## PA1365 (Probable siderophore receptor) in Pseudomonas aeruginosa

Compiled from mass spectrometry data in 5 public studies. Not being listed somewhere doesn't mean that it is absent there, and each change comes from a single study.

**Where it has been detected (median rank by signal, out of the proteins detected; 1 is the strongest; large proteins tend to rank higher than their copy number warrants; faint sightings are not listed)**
- cultured cells (Pseudomonas aeruginosa with Pseudomonas phage WCHPA-P1): no. 2000 of 3400 (1 study)
- cultured cells: no. 1800 of 2800 (3 studies, 1100 to 2100)

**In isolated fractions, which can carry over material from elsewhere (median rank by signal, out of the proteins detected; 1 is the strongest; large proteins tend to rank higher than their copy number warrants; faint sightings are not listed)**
- cultured cells, membranes: no. 82 of 430 (1 study)